Title: Canis lupus SCRIB – Protein scribble homolog [A0A5F4C4I7]

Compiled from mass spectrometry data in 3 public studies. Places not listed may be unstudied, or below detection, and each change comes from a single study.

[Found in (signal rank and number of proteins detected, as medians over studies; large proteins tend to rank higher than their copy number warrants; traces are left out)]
• mammary tumor | no. 1300 of 2000 (1 study)
• endothelial colony-forming cells | no. 2600 of 7200 (1 study)

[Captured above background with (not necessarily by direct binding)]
• streptavidin pull-downs of biotinylated proteins from MDCK T23 cells | BirA*-Afadin fusions vs BirA* alone | quantified only in Afadin BioID (n=2)